**Serpin peptidase inhibitor, clade B (Ovalbumin), member 1 (serpinb1) in Danio rerio**

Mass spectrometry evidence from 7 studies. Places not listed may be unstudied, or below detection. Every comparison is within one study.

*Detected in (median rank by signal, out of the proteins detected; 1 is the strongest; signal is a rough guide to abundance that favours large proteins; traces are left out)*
- gastrointestinal tract: no. 4 of 1700 (1 study)
- eye: no. 95 of 1700 (2 studies, 90 to 100)
- sperm: no. 930 of 4700 (1 study)
- larval trunk: no. 1700 of 5700 (1 study)
- liver: no. 3000 of 5200 (1 study)

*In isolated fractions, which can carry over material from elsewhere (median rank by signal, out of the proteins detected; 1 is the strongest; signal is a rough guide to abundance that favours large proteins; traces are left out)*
- lens, cortex: no. 39 of 1600 (1 study)
- lens, nucleus: no. 53 of 1500 (1 study)